# Glycine max GLYMA_16G209800, Alpha-galactosidase

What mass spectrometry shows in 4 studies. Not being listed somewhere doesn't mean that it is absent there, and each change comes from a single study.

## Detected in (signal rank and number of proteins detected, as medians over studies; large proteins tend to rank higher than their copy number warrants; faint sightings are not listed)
- tofu — no. 440 of 1300 (1 study)
- leaf — no. 1800 of 7200 (1 study)
- seed — no. 1800 of 3500 (1 study)
- alternative protein food — no. 2200 of 4300 (1 study)